## Protein content of uninduced human HEK-293 cells carrying an inducible RNA-binding-deficient GFP-TDP-43 (RBDm) transgene (rows 1–208 of 5431)

TDP-43 binds RNA through two RNA-recognition motifs. This HEK-293 line carries a single doxycycline-inducible copy of GFP-tagged TDP-43 with five point mutations in those motifs that abolish RNA binding. The cells shown were not given doxycycline and were processed whole for label-free proteomics.

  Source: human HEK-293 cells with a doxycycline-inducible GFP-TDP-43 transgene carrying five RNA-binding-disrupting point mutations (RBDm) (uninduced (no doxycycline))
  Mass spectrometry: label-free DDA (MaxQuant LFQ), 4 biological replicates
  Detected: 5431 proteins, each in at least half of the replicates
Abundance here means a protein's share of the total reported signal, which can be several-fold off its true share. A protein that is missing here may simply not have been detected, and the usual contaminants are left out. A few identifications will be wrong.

{"gene": "ACTG1", "name": "Actin, cytoplasmic 2", "share (ppm)": 18000}
{"gene": "HSP90AB1", "name": "Heat shock protein HSP 90-beta", "share (ppm)": 14000}
{"gene": "HSPA1B/HSPA1A", "name": "Heat shock 70 kDa protein 1B", "share (ppm)": 13000}
{"gene": "HSPA8", "name": "Heat shock cognate 71 kDa protein", "share (ppm)": 13000}
{"gene": "ENO1", "name": "Alpha-enolase", "share (ppm)": 13000}
{"gene": "VIM", "name": "Vimentin", "share (ppm)": 12000}
{"gene": "HSPD1", "name": "60 kDa heat shock protein, mitochondrial", "share (ppm)": 9800}
{"gene": "TUBA1B", "name": "Tubulin alpha-1B chain", "share (ppm)": 9100}
{"gene": "GAPDH", "name": "Glyceraldehyde-3-phosphate dehydrogenase", "share (ppm)": 9100}
{"gene": "HSP90AA1", "name": "Heat shock protein HSP 90-alpha", "share (ppm)": 8800}
{"gene": "TPI1", "name": "Triosephosphate isomerase", "share (ppm)": 8500}
{"gene": "TUBB4B", "name": "Tubulin beta-4B chain", "share (ppm)": 8000}
{"gene": "NPM1", "name": "Nucleophosmin", "share (ppm)": 7600}
{"gene": "CKB", "name": "Creatine kinase B-type", "share (ppm)": 7200}
{"gene": "H2BC9/H2BC18", "name": "Histone H2B type 1-H", "share (ppm)": 6500}
{"gene": "EEF2", "name": "Elongation factor 2", "share (ppm)": 6400}
{"gene": "PKM", "name": "Pyruvate kinase PKM", "share (ppm)": 6100}
{"gene": "FASN", "name": "Fatty acid synthase", "share (ppm)": 6100}
{"gene": "EEF1A1/EEF1A1P5", "name": "Elongation factor 1-alpha 1", "share (ppm)": 6000}
{"gene": "PPIA", "name": "Peptidyl-prolyl cis-trans isomerase A", "share (ppm)": 6000}
{"gene": "NCL", "name": "Nucleolin", "share (ppm)": 5800}
{"gene": "HNRNPK", "name": "Heterogeneous nuclear ribonucleoprotein K", "share (ppm)": 5700}
{"gene": "H2AC14/H2AC12/H2AJ/…", "name": "Histone H2A type 1-J", "share (ppm)": 5700}
{"gene": "HNRNPA2B1", "name": "Heterogeneous nuclear ribonucleoproteins A2/B1", "share (ppm)": 4900}
{"gene": "H1-4", "name": "Histone H1.4", "share (ppm)": 4800}
{"gene": "H4C1", "name": "Histone H4", "share (ppm)": 4800}
{"gene": "HSPA9", "name": "Stress-70 protein, mitochondrial", "share (ppm)": 4700}
{"gene": "YWHAE", "name": "14-3-3 protein epsilon", "share (ppm)": 4600}
{"gene": "HSP90B1", "name": "Endoplasmin", "share (ppm)": 4500}
{"gene": "PRDX1", "name": "Peroxiredoxin-1", "share (ppm)": 4400}
{"gene": "HNRNPU", "name": "Heterogeneous nuclear ribonucleoprotein U", "share (ppm)": 4200}
{"gene": "ALDOA", "name": "Fructose-bisphosphate aldolase A", "share (ppm)": 4100}
{"gene": "HNRNPA1", "name": "Heterogeneous nuclear ribonucleoprotein A1", "share (ppm)": 4100}
{"gene": "FLNA", "name": "Filamin-A", "share (ppm)": 4100}
{"gene": "LDHB", "name": "L-lactate dehydrogenase B chain", "share (ppm)": 4100}
{"gene": "PARP1", "name": "Poly [ADP-ribose] polymerase 1", "share (ppm)": 4000}
{"gene": "ATP5F1B", "name": "ATP synthase F(1) complex subunit beta, mitochondrial", "share (ppm)": 3800}
{"gene": "TUBB", "name": "Tubulin beta chain", "share (ppm)": 3600}
{"gene": "NME2/NME2P1", "name": "Nucleoside diphosphate kinase B", "share (ppm)": 3600}
{"gene": "ACTN4", "name": "Alpha-actinin-4", "share (ppm)": 3500}
{"gene": "UBA1", "name": "Ubiquitin-like modifier-activating enzyme 1", "share (ppm)": 3400}
{"gene": "LMNB1", "name": "Lamin-B1", "share (ppm)": 3400}
{"gene": "MYH9", "name": "Myosin-9", "share (ppm)": 3400}
{"gene": "RPLP2", "name": "Large ribosomal subunit protein P2", "share (ppm)": 3300}
{"gene": "PGK1", "name": "Phosphoglycerate kinase 1", "share (ppm)": 3200}
{"gene": "LDHA", "name": "L-lactate dehydrogenase A chain", "share (ppm)": 3200}
{"gene": "H3C15/H3-3A/H3C1/…", "name": "Histone H3.2", "share (ppm)": 3200}
{"gene": "GPI", "name": "Glucose-6-phosphate isomerase", "share (ppm)": 3200}
{"gene": "RPS27A/UBA52/UBB/…", "name": "Ubiquitin-ribosomal protein eS31 fusion protein", "share (ppm)": 3100}
{"gene": "PDIA3", "name": "Protein disulfide-isomerase A3", "share (ppm)": 3100}
{"gene": "P4HB", "name": "Protein disulfide-isomerase", "share (ppm)": 2900}
{"gene": "CCT8", "name": "T-complex protein 1 subunit theta", "share (ppm)": 2800}
{"gene": "UCHL1", "name": "Ubiquitin carboxyl-terminal hydrolase isozyme L1", "share (ppm)": 2700}
{"gene": "CCT2", "name": "T-complex protein 1 subunit beta", "share (ppm)": 2700}
{"gene": "HSPA5", "name": "Endoplasmic reticulum chaperone BiP", "share (ppm)": 2700}
{"gene": "ATP5F1A", "name": "ATP synthase F(1) complex subunit alpha, mitochondrial", "share (ppm)": 2600}
{"gene": "PFN1", "name": "Profilin-1", "share (ppm)": 2600}
{"gene": "HNRNPM", "name": "Heterogeneous nuclear ribonucleoprotein M", "share (ppm)": 2600}
{"gene": "CCT5", "name": "T-complex protein 1 subunit epsilon", "share (ppm)": 2600}
{"gene": "PPA1", "name": "Inorganic pyrophosphatase", "share (ppm)": 2500}
{"gene": "CCT3", "name": "T-complex protein 1 subunit gamma", "share (ppm)": 2400}
{"gene": "HNRNPD", "name": "Heterogeneous nuclear ribonucleoprotein D0", "share (ppm)": 2400}
{"gene": "RPL6", "name": "Large ribosomal subunit protein eL6", "share (ppm)": 2400}
{"gene": "STIP1", "name": "Stress-induced-phosphoprotein 1", "share (ppm)": 2400}
{"gene": "DDX21", "name": "Nucleolar RNA helicase 2", "share (ppm)": 2300}
{"gene": "CSE1L", "name": "Exportin-2", "share (ppm)": 2300}
{"gene": "HNRNPL", "name": "Heterogeneous nuclear ribonucleoprotein L", "share (ppm)": 2300}
{"gene": "GLO1", "name": "Lactoylglutathione lyase", "share (ppm)": 2300}
{"gene": "MDH2", "name": "Malate dehydrogenase, mitochondrial", "share (ppm)": 2300}
{"gene": "HNRNPH1", "name": "Heterogeneous nuclear ribonucleoprotein H", "share (ppm)": 2300}
{"gene": "MATR3", "name": "Matrin-3", "share (ppm)": 2200}
{"gene": "PGAM1", "name": "Phosphoglycerate mutase 1", "share (ppm)": 2200}
{"gene": "CALR", "name": "Calreticulin", "share (ppm)": 2200}
{"gene": "TCP1", "name": "T-complex protein 1 subunit alpha", "share (ppm)": 2200}
{"gene": "RPL4", "name": "Large ribosomal subunit protein uL4", "share (ppm)": 2200}
{"gene": "SYNCRIP", "name": "Heterogeneous nuclear ribonucleoprotein Q", "share (ppm)": 2200}
{"gene": "KPNB1", "name": "Importin subunit beta-1", "share (ppm)": 2100}
{"gene": "SOD1", "name": "Superoxide dismutase [Cu-Zn]", "share (ppm)": 2100}
{"gene": "PEBP1", "name": "Phosphatidylethanolamine-binding protein 1", "share (ppm)": 2100}
{"gene": "DHX9", "name": "ATP-dependent RNA helicase A", "share (ppm)": 2100}
{"gene": "PRDX6", "name": "Peroxiredoxin-6", "share (ppm)": 2100}
{"gene": "RPS3A", "name": "Small ribosomal subunit protein eS1", "share (ppm)": 2100}
{"gene": "HSPE1", "name": "10 kDa heat shock protein, mitochondrial", "share (ppm)": 2100}
{"gene": "VCP", "name": "Transitional endoplasmic reticulum ATPase", "share (ppm)": 2100}
{"gene": "EIF5A/EIF5AL1/EIF5A2", "name": "Eukaryotic translation initiation factor 5A-1", "share (ppm)": 2000}
{"gene": "PCBP1", "name": "Poly(rC)-binding protein 1", "share (ppm)": 2000}
{"gene": "CCT7", "name": "T-complex protein 1 subunit eta", "share (ppm)": 2000}
{"gene": "CLTC", "name": "Clathrin heavy chain 1", "share (ppm)": 2000}
{"gene": "PRKDC", "name": "DNA-dependent protein kinase catalytic subunit", "share (ppm)": 2000}
{"gene": "EIF4A1", "name": "Eukaryotic initiation factor 4A-I", "share (ppm)": 2000}
{"gene": "CFL1", "name": "Cofilin-1", "share (ppm)": 2000}
{"gene": "DDX5", "name": "Probable ATP-dependent RNA helicase DDX5", "share (ppm)": 2000}
{"gene": "PCNA", "name": "Proliferating cell nuclear antigen", "share (ppm)": 2000}
{"gene": "YWHAB", "name": "14-3-3 protein beta/alpha", "share (ppm)": 1900}
{"gene": "RBBP7", "name": "Histone-binding protein RBBP7", "share (ppm)": 1900}
{"gene": "RPLP0/RPLP0P6", "name": "Large ribosomal subunit protein uL10", "share (ppm)": 1900}
{"gene": "YWHAZ", "name": "14-3-3 protein zeta/delta", "share (ppm)": 1900}
{"gene": "ADNP", "name": "Activity-dependent neuroprotector homeobox protein", "share (ppm)": 1900}
{"gene": "RANBP1", "name": "Ran-specific GTPase-activating protein", "share (ppm)": 1800}
{"gene": "MTHFD1", "name": "C-1-tetrahydrofolate synthase, cytoplasmic", "share (ppm)": 1800}
{"gene": "SFPQ", "name": "Splicing factor, proline- and glutamine-rich", "share (ppm)": 1800}
{"gene": "LRRC59", "name": "Leucine-rich repeat-containing protein 59", "share (ppm)": 1800}
{"gene": "RPS2", "name": "Small ribosomal subunit protein uS5", "share (ppm)": 1800}
{"gene": "EEF1G", "name": "Elongation factor 1-gamma", "share (ppm)": 1700}
{"gene": "RPSA", "name": "Small ribosomal subunit protein uS2", "share (ppm)": 1700}
{"gene": "PA2G4", "name": "Proliferation-associated protein 2G4", "share (ppm)": 1700}
{"gene": "RPL7A", "name": "Large ribosomal subunit protein eL8", "share (ppm)": 1700}
{"gene": "RPL5", "name": "Large ribosomal subunit protein uL18", "share (ppm)": 1700}
{"gene": "C1QBP", "name": "Complement component 1 Q subcomponent-binding protein, mitochondrial", "share (ppm)": 1600}
{"gene": "PHB1", "name": "Prohibitin 1", "share (ppm)": 1600}
{"gene": "PRDX3", "name": "Thioredoxin-dependent peroxide reductase, mitochondrial", "share (ppm)": 1600}
{"gene": "GDI2", "name": "Rab GDP dissociation inhibitor beta", "share (ppm)": 1600}
{"gene": "NASP", "name": "Nuclear autoantigenic sperm protein", "share (ppm)": 1600}
{"gene": "CANX", "name": "Calnexin", "share (ppm)": 1600}
{"gene": "RPS12", "name": "Small ribosomal subunit protein eS12", "share (ppm)": 1600}
{"gene": "HSPA4", "name": "Heat shock 70 kDa protein 4", "share (ppm)": 1600}
{"gene": "KRT8", "name": "Keratin, type II cytoskeletal 8", "share (ppm)": 1600}
{"gene": "EEF1B2", "name": "Elongation factor 1-beta", "share (ppm)": 1600}
{"gene": "DYNC1H1", "name": "Cytoplasmic dynein 1 heavy chain 1", "share (ppm)": 1600}
{"gene": "HNRNPC", "name": "Heterogeneous nuclear ribonucleoproteins C1/C2", "share (ppm)": 1600}
{"gene": "SET/SETSIP", "name": "Protein SET", "share (ppm)": 1600}
{"gene": "XRCC6", "name": "X-ray repair cross-complementing protein 6", "share (ppm)": 1600}
{"gene": "ATP1A1", "name": "Sodium/potassium-transporting ATPase subunit alpha-1", "share (ppm)": 1600}
{"gene": "RPL10A", "name": "Large ribosomal subunit protein uL1", "share (ppm)": 1600}
{"gene": "RAN", "name": "GTP-binding nuclear protein Ran", "share (ppm)": 1600}
{"gene": "DPYSL5", "name": "Dihydropyrimidinase-related protein 5", "share (ppm)": 1600}
{"gene": "MKI67", "name": "Proliferation marker protein Ki-67", "share (ppm)": 1500}
{"gene": "RPL7", "name": "Large ribosomal subunit protein uL30", "share (ppm)": 1500}
{"gene": "XRCC5", "name": "X-ray repair cross-complementing protein 5", "share (ppm)": 1500}
{"gene": "SPTAN1", "name": "Spectrin alpha chain, non-erythrocytic 1", "share (ppm)": 1500}
{"gene": "RPL12", "name": "Large ribosomal subunit protein uL11", "share (ppm)": 1500}
{"gene": "NONO", "name": "Non-POU domain-containing octamer-binding protein", "share (ppm)": 1500}
{"gene": "ILF3", "name": "Interleukin enhancer-binding factor 3", "share (ppm)": 1500}
{"gene": "TRIM28", "name": "Transcription intermediary factor 1-beta", "share (ppm)": 1500}
{"gene": "PTGES3", "name": "Prostaglandin E synthase 3", "share (ppm)": 1500}
{"gene": "MYH10", "name": "Myosin-10", "share (ppm)": 1500}
{"gene": "CCT6A", "name": "T-complex protein 1 subunit zeta", "share (ppm)": 1400}
{"gene": "ACLY", "name": "ATP-citrate synthase", "share (ppm)": 1400}
{"gene": "CCT4", "name": "T-complex protein 1 subunit delta", "share (ppm)": 1400}
{"gene": "SLC25A5", "name": "ADP/ATP translocase 2", "share (ppm)": 1400}
{"gene": "PLS3", "name": "Plastin-3", "share (ppm)": 1400}
{"gene": "DDX17", "name": "Probable ATP-dependent RNA helicase DDX17", "share (ppm)": 1400}
{"gene": "ANP32A", "name": "Acidic leucine-rich nuclear phosphoprotein 32 family member A", "share (ppm)": 1400}
{"gene": "KHSRP", "name": "Far upstream element-binding protein 2", "share (ppm)": 1300}
{"gene": "TKT", "name": "Transketolase", "share (ppm)": 1300}
{"gene": "RPL3", "name": "Large ribosomal subunit protein uL3", "share (ppm)": 1300}
{"gene": "SSB", "name": "Lupus La protein", "share (ppm)": 1300}
{"gene": "PHGDH", "name": "D-3-phosphoglycerate dehydrogenase", "share (ppm)": 1300}
{"gene": "RPL31", "name": "Large ribosomal subunit protein eL31", "share (ppm)": 1300}
{"gene": "TMPO", "name": "Lamina-associated polypeptide 2, isoform alpha", "share (ppm)": 1300}
{"gene": "PPP2R1A", "name": "Serine/threonine-protein phosphatase 2A 65 kDa regulatory subunit A alpha isoform", "share (ppm)": 1300}
{"gene": "YBX1", "name": "Y-box-binding protein 1", "share (ppm)": 1300}
{"gene": "PDIA4", "name": "Protein disulfide-isomerase A4", "share (ppm)": 1300}
{"gene": "YWHAQ", "name": "14-3-3 protein theta", "share (ppm)": 1300}
{"gene": "AHCY", "name": "Adenosylhomocysteinase", "share (ppm)": 1300}
{"gene": "HNRNPF", "name": "Heterogeneous nuclear ribonucleoprotein F", "share (ppm)": 1300}
{"gene": "FKBP4", "name": "Peptidyl-prolyl cis-trans isomerase FKBP4", "share (ppm)": 1300}
{"gene": "RPL17", "name": "Large ribosomal subunit protein uL22", "share (ppm)": 1200}
{"gene": "EPRS1", "name": "Bifunctional glutamate/proline--tRNA ligase", "share (ppm)": 1200}
{"gene": "RPS4X/RPS4Y2", "name": "Small ribosomal subunit protein eS4, X isoform", "share (ppm)": 1200}
{"gene": "NAP1L1", "name": "Nucleosome assembly protein 1-like 1", "share (ppm)": 1200}
{"gene": "TUFM", "name": "Elongation factor Tu, mitochondrial", "share (ppm)": 1200}
{"gene": "CAND1", "name": "Cullin-associated NEDD8-dissociated protein 1", "share (ppm)": 1200}
{"gene": "EIF4G1", "name": "Eukaryotic translation initiation factor 4 gamma 1", "share (ppm)": 1200}
{"gene": "SPTBN1", "name": "Spectrin beta chain, non-erythrocytic 1", "share (ppm)": 1200}
{"gene": "FLNB", "name": "Filamin-B", "share (ppm)": 1200}
{"gene": "G3BP1", "name": "Ras GTPase-activating protein-binding protein 1", "share (ppm)": 1200}
{"gene": "SSBP1", "name": "Single-stranded DNA-binding protein, mitochondrial", "share (ppm)": 1200}
{"gene": "HNRNPA3", "name": "Heterogeneous nuclear ribonucleoprotein A3", "share (ppm)": 1100}
{"gene": "MACROH2A1", "name": "Core histone macro-H2A.1", "share (ppm)": 1100}
{"gene": "NME1", "name": "Nucleoside diphosphate kinase A", "share (ppm)": 1100}
{"gene": "LRPPRC", "name": "Leucine-rich PPR motif-containing protein, mitochondrial", "share (ppm)": 1100}
{"gene": "ATIC", "name": "Bifunctional purine biosynthesis protein ATIC", "share (ppm)": 1100}
{"gene": "SHMT2", "name": "Serine hydroxymethyltransferase, mitochondrial", "share (ppm)": 1100}
{"gene": "PARK7", "name": "Parkinson disease protein 7", "share (ppm)": 1100}
{"gene": "MCM4", "name": "DNA replication licensing factor MCM4", "share (ppm)": 1100}
{"gene": "PCBP2", "name": "Poly(rC)-binding protein 2", "share (ppm)": 1100}
{"gene": "PABPC1", "name": "Polyadenylate-binding protein 1", "share (ppm)": 1100}
{"gene": "PDIA6", "name": "Protein disulfide-isomerase A6", "share (ppm)": 1100}
{"gene": "RPS8", "name": "Small ribosomal subunit protein eS8", "share (ppm)": 1100}
{"gene": "IGF2BP1", "name": "Insulin-like growth factor 2 mRNA-binding protein 1", "share (ppm)": 1100}
{"gene": "RPS25", "name": "Small ribosomal subunit protein eS25", "share (ppm)": 1100}
{"gene": "HNRNPR", "name": "Heterogeneous nuclear ribonucleoprotein R", "share (ppm)": 1100}
{"gene": "PGD", "name": "6-phosphogluconate dehydrogenase, decarboxylating", "share (ppm)": 1100}
{"gene": "RPS17", "name": "Small ribosomal subunit protein eS17", "share (ppm)": 1100}
{"gene": "TARS1", "name": "Threonine--tRNA ligase 1, cytoplasmic", "share (ppm)": 1000}
{"gene": "RPS19", "name": "Small ribosomal subunit protein eS19", "share (ppm)": 1000}
{"gene": "KPNA2", "name": "Importin subunit alpha-1", "share (ppm)": 1000}
{"gene": "RPL23A", "name": "Large ribosomal subunit protein uL23", "share (ppm)": 1000}
{"gene": "DDX39B", "name": "Spliceosome RNA helicase DDX39B", "share (ppm)": 1000}
{"gene": "CS", "name": "Citrate synthase, mitochondrial", "share (ppm)": 1000}
{"gene": "EIF3A", "name": "Eukaryotic translation initiation factor 3 subunit A", "share (ppm)": 1000}
{"gene": "RPL23", "name": "Large ribosomal subunit protein uL14", "share (ppm)": 1000}
{"gene": "VCL", "name": "Vinculin", "share (ppm)": 1000}
{"gene": "TAGLN2", "name": "Transgelin-2", "share (ppm)": 1000}
{"gene": "ALYREF", "name": "THO complex subunit 4", "share (ppm)": 1000}
{"gene": "IPO5", "name": "Importin-5", "share (ppm)": 1000}
{"gene": "HNRNPDL", "name": "Heterogeneous nuclear ribonucleoprotein D-like", "share (ppm)": 1000}
{"gene": "SRSF3", "name": "Serine/arginine-rich splicing factor 3", "share (ppm)": 990}
{"gene": "PRPF8", "name": "Pre-mRNA-processing-splicing factor 8", "share (ppm)": 980}
{"gene": "RACK1", "name": "Small ribosomal subunit protein RACK1", "share (ppm)": 980}
{"gene": "HSPA6/HSPA7", "name": "Heat shock 70 kDa protein 6", "share (ppm)": 970}
{"gene": "TLN1", "name": "Talin-1", "share (ppm)": 970}
{"gene": "SUMO2", "name": "Small ubiquitin-related modifier 2", "share (ppm)": 960}
{"gene": "RPS13", "name": "Small ribosomal subunit protein uS15", "share (ppm)": 960}
{"gene": "PRDX4", "name": "Peroxiredoxin-4", "share (ppm)": 950}
{"gene": "RPS3", "name": "Small ribosomal subunit protein uS3", "share (ppm)": 950}
{"gene": "TBCA", "name": "Tubulin-specific chaperone A", "share (ppm)": 940}

Actin, heat-shock proteins, enolase, vimentin and the glycolytic enzymes dominate the top of the list. Nuclear RNA-binding proteins such as hnRNP K, A1, A2/B1 and U are also abundant, as in most proliferating human cell lines.